mutS, DNA mismatch repair protein MutS, Bacillus subtilis [P49849]

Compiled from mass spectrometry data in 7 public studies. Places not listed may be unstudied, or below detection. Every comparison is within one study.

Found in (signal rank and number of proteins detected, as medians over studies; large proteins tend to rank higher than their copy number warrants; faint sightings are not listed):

• cultured cells [no. 490 of 1700 (5 studies, 280 to 750)]
• pellicle biofilm [no. 1200 of 2500 (1 study)]
• spores and germinating cells [no. 990 of 1500 (1 study)]

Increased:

• ymcA deletion vs wild type, late exponential phase — Bacillus subtilis 168 cells grown in LB — 1.9× (n=4)